== Proteins of stimulation-associated membrane vesicles from pig gastric parietal cells (rows 1–203 of 2438) ==

Parietal cells of the stomach lining secrete hydrochloric acid using the gastric H+/K+-ATPase, a pump made of an alpha (ATP4A) and a beta (ATP4B) subunit. When the cells are stimulated, intracellular membranes carrying the pump fuse with the apical secretory canaliculus. Stimulation-associated vesicles are the membrane fraction isolated from stimulated pig gastric mucosa, and they are thought to represent this apical secretory membrane.

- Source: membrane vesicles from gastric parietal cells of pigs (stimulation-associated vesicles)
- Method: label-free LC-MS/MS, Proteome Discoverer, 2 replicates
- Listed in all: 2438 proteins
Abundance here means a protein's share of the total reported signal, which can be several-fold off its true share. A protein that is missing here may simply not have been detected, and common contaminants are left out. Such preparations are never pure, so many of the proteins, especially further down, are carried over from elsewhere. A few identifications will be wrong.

Sodium/potassium-transporting ATPase subunit alpha (ATP4A) [F1RM59]: 410000 ppm; Potassium-transporting ATPase subunit beta (ATP4B) [P18434]: 88000 ppm; Sodium/potassium-transporting ATPase subunit alpha (ATP1A1) [A0ABB5UNP1]: 15000 ppm; Actin gamma 1 (ACTG1) [A0A287AA77]: 13000 ppm; ADP/ATP translocase 3 (SLC25A6) [Q6QRN9]: 9500 ppm; NAD(P) transhydrogenase, mitochondrial (NNT) [A0A4X1STM2]: 6500 ppm; Annexin (ANXA2) [A0A286ZJV6]: 6300 ppm; Ras-related protein Rab-11A (RAB11A) [Q52NJ1]: 5300 ppm; Prostate stem cell antigen (PSCA) [A0A287AMR3]: 4800 ppm; Pepsin A (PGA) [P00791]: 4500 ppm; Catenin delta 1 (CTNND1) [A0A5G2QJC4]: 4500 ppm.
FAM3 metabolism regulating signaling molecule C (FAM3C) [A0A480TAV6]: 4400 ppm; AHNAK nucleoprotein (AHNAK) [A0ABB5UP96]: 4100 ppm; Claudin 18 (CLDN18) [A0A4X1TI32]: 4000 ppm; Non-selective voltage-gated ion channel VDAC2 (VDAC2) [Q9MZ15]: 3900 ppm; Ezrin (EZR) [F1SB42]: 3800 ppm; Anion exchange protein (SLC4A2) [I3L6Z1]: 3700 ppm; Glyceraldehyde-3-phosphate dehydrogenase (GAPDH) [P00355]: 3600 ppm; Golgi apparatus protein 1 (GLG1) [I3LPL7]: 3600 ppm; Elongation factor 1-alpha (EEF1A1) [A0A288CG57]: 3600 ppm; Sodium/potassium-transporting ATPase subunit beta-1 (ATP1B1) [P05027]: 3500 ppm; Annexin A4 (ANXA4) [P08132]: 3300 ppm.
Polypeptide N-acetylgalactosaminyltransferase (GALNT7) [F1RIZ9]: 3300 ppm; Transmembrane 9 superfamily member (TM9SF4) [A0A287BSC9]: 3300 ppm; Catenin alpha-1 (CTNNA1) [F1RGJ2]: 3200 ppm; Non-selective voltage-gated ion channel VDAC1 (VDAC1) [Q9MZ16]: 3000 ppm; Solute carrier family 25 member 3 (SLC25A3) [A0A287BGP7]: 3000 ppm; Carbonic anhydrase (CA9) [A0A5G2QGY0]: 2900 ppm; Transmembrane 9 superfamily member (TM9SF3) [F1SBF9]: 2900 ppm; small monomeric GTPase (RAB10) [A0A4X1TSZ3]: 2900 ppm; Annexin (ANXA6) [A0A5G2RBI3]: 2800 ppm; Heat shock protein family A (Hsp70) member 8 (HSPA8) [F1S9Q3]: 2800 ppm; G protein subunit beta 1 (GNB1) [A0A4X1W8E1]: 2700 ppm.
Myoferlin (MYOF) [A0A5G2Q8T2]: 2600 ppm; Cytochrome c oxidase subunit 4 (COX4I1) [I3LER5]: 2600 ppm; small monomeric GTPase (KLC2) [A0A287BPN2]: 2600 ppm; phosphopyruvate hydratase (ENO1) [A0A480WPU1]: 2600 ppm; Fructose-bisphosphate aldolase (ALDOA) [A0A287B8F3]: 2500 ppm; Transmembrane 9 superfamily member (TM9SF2) [K9IVV3]: 2400 ppm; Sarcoplasmic/endoplasmic reticulum calcium ATPase 2 (ATP2A2) [P11607]: 2400 ppm; Annexin (ANXA5) [F2Z5C1]: 2400 ppm; Creatine kinase B-type (CKB) [I3LPB5]: 2400 ppm; Guanine nucleotide-binding protein G(i) subunit alpha-2 (GNAI2) [Q06AS6]: 2200 ppm; Serotransferrin (TF) [P09571]: 2200 ppm.
Cytochrome b-c1 complex subunit 1, mitochondrial (UQCRC1) [A0A287A558]: 2100 ppm; V-set and immunoglobulin domain-containing protein 2 (VSIG2) [F1S799]: 2100 ppm; Catenin beta 1 (CTNNB1) [F6QAP1]: 1900 ppm; Basigin (BSG) [A0A5G2QGZ8]: 1900 ppm; Golgi membrane protein 1 (GOLM1) [F1S4I1]: 1800 ppm; L-lactate dehydrogenase (LDHB) [F1SR05]: 1800 ppm; Cytochrome c oxidase subunit 5A, mitochondrial (COX5A) [F1SJ34]: 1700 ppm; V-set and immunoglobulin domain-containing protein 1 (VSIG1) [A0A5G2RM95]: 1700 ppm; small monomeric GTPase (RAP1A) [A0A4X1TAH5]: 1700 ppm; Lectin, mannose binding 1 (LMAN1) [F1SMS8]: 1700 ppm; Syntaxin-12 (STX12) [I3LHT9]: 1600 ppm.
Tubulin beta chain (TUBB4B) [A0A8W4FJ07]: 1600 ppm; ATP synthase subunit alpha (ATP5F1A) [A0A287BBS4]: 1600 ppm; Beta-2-glycoprotein 1 (APOH) [A0A286ZFW3]: 1600 ppm; Annexin (ANXA11) [F1S2E2]: 1500 ppm; Disintegrin and metalloproteinase domain-containing protein 10 (ADAM10) [O77633]: 1500 ppm; Heat shock protein 90 alpha family class A member 1 (HSP90AA1) [A0A8I8C3K7]: 1500 ppm; Mitochondrial amidoxime reducing component 2 (MTARC2) [A0A481BCG1]: 1500 ppm; Protein S100-A14 (S100A14) [F1SFV3]: 1500 ppm; Pyruvate kinase (PKM) [A0A8D0YSZ7]: 1400 ppm; G protein subunit alpha 13 (GNA13) [A0A287A853]: 1400 ppm; Adenosylhomocysteinase like 2 (AHCYL2) [A0A5G2R934]: 1400 ppm.
Cytochrome c oxidase subunit 2 (MT-CO2) [Q69GF7]: 1400 ppm; small monomeric GTPase (RAC1) [A0A8W4FI56]: 1400 ppm; Guanine nucleotide-binding protein subunit gamma (GNG12) [B9TRW9]: 1400 ppm; Integrin beta (ITGB1) [K7GQ83]: 1400 ppm; Clathrin heavy chain (CLTC) [A0A8W4FAA6]: 1400 ppm; Junction plakoglobin (Jup) [Q8WNW3]: 1400 ppm; Creatine kinase U-type, mitochondrial (CKMT1A) [F1SI77]: 1400 ppm; G protein subunit alpha i3 (GNAI3) [Q06AS8]: 1400 ppm; RAB2A, member RAS onco family (RAB2A) [F1RT87]: 1300 ppm; ATP synthase subunit b (ATP5PB) [A0A8D0MI69]: 1300 ppm; Tubulin alpha chain (TUBA1A) [F2Z5T5]: 1300 ppm.
MHC class I antigen (SLA-2) [T2HR09]: 1300 ppm; Malate dehydrogenase (MDH1) [A0A5G2QPX2]: 1300 ppm; Peripheral plasma membrane protein CASK (CASK) [A0A5G2RKB8]: 1300 ppm; Phosphoglycerate kinase (PGK1) [F1RPH0]: 1200 ppm; Ig-like domain-containing protein (A0A8W4FKJ9): 1200 ppm; ATP synthase subunit beta (ATP5F1B) [K7GLT8]: 1200 ppm; Peptidyl-prolyl cis-trans isomerase A (PPIA) [P62936]: 1200 ppm; Guanine nucleotide-binding protein G(s) subunit alpha (GNAS) [A0A8W4FAM9]: 1200 ppm; MAL2 proteolipid protein (MAL2) [C3UP60]: 1200 ppm; Choline transporter-like protein (SLC44A2) [A0A5G2QTD4]: 1200 ppm; Adenosine 3'-phospho 5'-phosphosulfate transporter 1 (SLC35B2) [F1RQU1]: 1100 ppm.
Calcium-transporting ATPase (ATP2B1) [A0A8X9AEX2]: 1100 ppm; 14-3-3 protein epsilon (YWHAE) [A0A287A2R9]: 1100 ppm; Ras-related protein Rab-7a (RAB7A) [F1SPG0]: 1100 ppm; Calcineurin like EF-hand protein 1 (CHP1) [A0A4X1UW85]: 1100 ppm; Integrin alpha-6 (ITGA6) [A0A8W4FC88]: 1100 ppm; Isocitrate dehydrogenase (IDH2) [A0A286ZYE6]: 1100 ppm; Cytochrome c oxidase subunit 5B, mitochondrial (COX5B) [Q5S3G4]: 1100 ppm; Ras homolog family member A (RHOA) [I3LVS7]: 1100 ppm; Peptidyl-prolyl cis-trans isomerase (PPIB) [A0A286ZW70]: 1100 ppm; Dolichyl-diphosphooligosaccharide--protein glycosyltransferase subunit 1 (RPN1) [A0A480VU46]: 1100 ppm; Synaptophysin like 1 (SYPL1) [A0A8W4FCL5]: 1000 ppm.
Vesicle-trafficking protein SEC22b (SEC22B) [A0A8D0RJA4]: 1000 ppm; Cell division control protein 42 homolog (CDC42) [Q007T2]: 1000 ppm; Aspartate aminotransferase, cytoplasmic (GOT1) [P00503]: 1000 ppm; Endoplasmic reticulum chaperone BIP (HSPA5) [A0A287BIL8]: 1000 ppm; Elongation factor 2 (EEF2) [A0A4X1VS57]: 1000 ppm; Tyrosine-protein kinase (LYN) [F1RT53]: 1000 ppm; BAR/IMD domain-containing adapter protein 2-like 1 (BAIAP2L1) [F1RFK7]: 1000 ppm; Vesicle-associated membrane protein 8 (VAMP8) [A0A8W4FA01]: 990 ppm; Ig-like domain-containing protein (A0A0A0MY58): 990 ppm; NADH-cytochrome b5 reductase 3 (CYB5R3) [P83686]: 990 ppm; Galectin-4 (LGALS4) [Q29058]: 970 ppm.
Actin-associated protein FAM107A (FAM3D) [A0A5G2R7E3]: 950 ppm; Calnexin (CANX) [A0A4X1VV61]: 910 ppm; Glycoprotein-N-acetylgalactosamine 3-beta-galactosyltransferase 1 (C1GALT1) [A0A5G2R1K9]: 910 ppm; Glucose-6-phosphate isomerase (GPI) [P08059]: 910 ppm; Apoptosis-inducing factor 1, mitochondrial (AIFM1) [A0A5G2QQE8]: 900 ppm; Annexin (ANXA1) [F1SJB5]: 890 ppm; Cytochrome b-c1 complex subunit 2, mitochondrial (UQCRC2) [F1RPD2]: 880 ppm; Sulfhydryl oxidase (QSOX2) [A0A287AR56]: 880 ppm; Transmembrane 9 superfamily member (IPO4) [F1SGN5]: 870 ppm; Cytochrome c oxidase subunit (COX6B) [A0A4X1TG97]: 870 ppm; RAB6A, member RAS onco family (RAB6A) [A0A5G2QXM7]: 850 ppm.
Transmembrane emp24 domain-containing protein 10 (TMED10) [A0A286ZV95]: 840 ppm; ATP synthase peripheral stalk subunit OSCP, mitochondrial (ATP5PO) [A0A2C9F3A3]: 840 ppm; Copine-3 (CPNE3) [A0A287B2X0]: 840 ppm; MICOS complex subunit MIC60 (IMMT) [A0A287AMM6]: 830 ppm; Vesicle associated membrane protein 3 (VAMP3) [A0A287BEC7]: 830 ppm; Solute carrier family 3 member 2 (SLC3A2) [A0A5G2R2T5]: 830 ppm; G protein subunit beta 2 (GNB2) [F2Z4Z8]: 820 ppm; Solute carrier family 26 member 9 (SLC26A9) [A0A287AGS6]: 820 ppm; Transitional endoplasmic reticulum ATPase (VCP) [F1SIH8]: 820 ppm; Actin alpha 2, smooth muscle (ACTA2) [A0A8D0T470]: 810 ppm; Solute carrier family 12 member 2 (SLC12A2) [A0A480HW11]: 800 ppm.
Cytochrome c oxidase subunit 6C (COX6C) [A1XQT2]: 800 ppm; ATP synthase peripheral stalk subunit d, mitochondrial (ATP5PD) [A0A4X1V4B4]: 790 ppm; Fatty acid-binding protein, heart (FABP3) [O02772]: 790 ppm; Amine oxidase (LOC100520329) [A0A286ZPA0]: 790 ppm; Ras-related protein Rab-14 (RAB14) [Q52NJ6]: 780 ppm; Carbonic anhydrase (CA2) [F1RXC2]: 780 ppm; Protein GOLM2 (GOLM2) [I3LHM7]: 780 ppm; Annexin A10 (ANXA10) [I3LFK6]: 770 ppm; Triosephosphate isomerase (TPI1) [A0A288CFT0]: 770 ppm; Cytochrome c (CYCS) [P62895]: 770 ppm; Sodium/hydrogen exchanger (SLC9A1) [F1STQ3]: 760 ppm.
Polypeptide N-acetylgalactosaminyltransferase (GALNT2) [F1RG44]: 760 ppm; Amine oxidase (MAOA) [F1RX00]: 760 ppm; Cadherin-1 (CDH1) [A0A287BPL8]: 750 ppm; Scavenger receptor class B member 2 (SCARB2) [A0A5G2QEC5]: 750 ppm; ADP/ATP translocase (SLC25A4) [A0A286ZIE8]: 740 ppm; Lectin, mannose binding 2 (LMAN2) [F1S3D5]: 740 ppm; Gastricsin (PGC) [A0A286ZP41]: 730 ppm; Annexin (ANXA7) [I3LEY2]: 720 ppm; IQ motif containing GTPase activating protein 2 (IQGAP2) [A0A8W4FQ33]: 720 ppm; Syntaxin binding protein 3 (STXBP3) [F1S5Y5]: 720 ppm; Ras-related protein Rab-27A (RAB27A) [Q4LE85]: 720 ppm.
Integrin alpha-V (ITGAV) [K7GPM1]: 710 ppm; Cytochrome c1, heme protein, mitochondrial (CYC1) [A0A287AZF9]: 710 ppm; carnitine O-palmitoyltransferase (CPT1A) [F1RY68]: 700 ppm; Potassium voltage-gated channel subfamily KQT member 1 (KCNQ1) [Q9TTJ7]: 690 ppm; Secretory carrier-associated membrane protein (SCAMP2) [A0A5G2R660]: 690 ppm; Potassium voltage-gated channel subfamily E member 2 (KCNE2) [A0A4X1TSJ2]: 680 ppm; B-cell receptor-associated protein (BCAP31) [F1S2A8]: 680 ppm; Sorcin (SRI) [F1S340]: 680 ppm; Filamin A (FLNA) [A0A286ZXU2]: 670 ppm; C1GALT1-specific chaperone 1 (C1GALT1C1) [F1RUC2]: 630 ppm; small monomeric GTPase (RAB1A) [A0A287BD00]: 630 ppm.
Protein S100-A10 (S100A10) [F2Z5M2]: 630 ppm; Polypeptide N-acetylgalactosaminyltransferase (GALNT4) [A0A5G2R0V1]: 620 ppm; small monomeric GTPase (KRAS) [I3LCQ9]: 620 ppm; Carbonic anhydrase (CA12) [A0A287BC72]: 620 ppm; Endoplasmic reticulum metallopeptidase 1 (ERMP1) [F1SMM0]: 620 ppm; Peroxiredoxin-2 (PRDX2) [A0A287A690]: 610 ppm; small monomeric GTPase (RAB27B) [A0A286ZTH5]: 600 ppm; Guanine nucleotide-binding protein G(q) subunit alpha (GNAQ) [Q2PKF4]: 600 ppm; Cytochrome c oxidase subunit NDUFA4 (NDUFA4) [I3LJI1]: 600 ppm; Chloride intracellular channel protein (CLIC6) [A0A287AN23]: 600 ppm; Heat shock protein 70.2 (HSP70.2) [A0A287BQU9]: 600 ppm.
Tetraspanin (CD9) [A0A8W4FIF1]: 600 ppm; Alpha-1,6-mannosyl-glycoprotein 2-beta-N-acetylglucosaminyltransferase (MGAT2) [A0A5G2QG83]: 600 ppm; Histone H2B (A0A8W4FCQ5): 590 ppm; small monomeric GTPase (RAC2) [A0A4X1ULH9]: 590 ppm; Glutamine synthetase (GLUL) [A0A287AFJ1]: 590 ppm; Endoplasmin (HSP90B1) [Q29092]: 590 ppm; Syntaxin-4 (STX4) [F1RIR2]: 580 ppm; Anterior gradient 2, protein disulphide isomerase family member (AGR2) [A0A8W4FA10]: 570 ppm; Polypeptide N-acetylgalactosaminyltransferase (GALNT3) [A0A4X1VPB2]: 570 ppm; Ig-like domain-containing protein (A0A8W4F8U6): 570 ppm; Junctional adhesion molecule A (F11R) [A0A5G2QYR6]: 570 ppm.
Vinculin (VCL) [P26234]: 570 ppm; RAS related 2 (RRAS2) [A0A287A328]: 560 ppm; Cytochrome b-c1 complex subunit 7 (MTERF3) [A0A286ZPR8]: 560 ppm; Integrin alpha-2 (ITGA2) [F1SMF4]: 550 ppm; ADP ribosylation factor 1 (ARF1) [A0A8W4F8A7]: 550 ppm; ATP synthase F(0) complex subunit g, mitochondrial (ATP5MG) [A0A287A725]: 530 ppm; Protein disulfide-isomerase (PDIA3) [F6QA08]: 530 ppm; Protein lin-7 homolog (LIN7C) [A0A8W4FB90]: 530 ppm; Transmembrane protein 87A (TMEM87A) [A0A8D1ZF19]: 520 ppm; Alpha-mannosidase (MAN2A1) [A0A5G2RDR7]: 520 ppm; Myosin-9 (MYH9) [A0A8W4FCU2]: 520 ppm.
Tyrosine 3-monooxygenase/tryptophan 5-monooxygenase activation protein zeta (YWHAZ) [F2Z558]: 510 ppm; ATP synthase F(0) complex subunit e, mitochondrial (ATP5ME) [Q9MYT8]: 510 ppm; Transgelin (TAGLN) [A0A4X1SYU3]: 510 ppm; Protein S100 (S100A16) [F2Z5M4]: 510 ppm; Beta-1-syntrophin (SNTB1) [F1S288]: 510 ppm.

The two subunits of the gastric H+/K+-ATPase far outrank everything else, as expected for parietal-cell secretory membranes, and the apical cytoskeletal linker ezrin, claudin 18 and the anion exchanger SLC4A2 are also prominent. Mitochondrial membrane proteins such as the ADP/ATP translocase, NNT and VDAC channels rank fairly high, which points to some carryover of mitochondrial membranes in this crude vesicle fraction.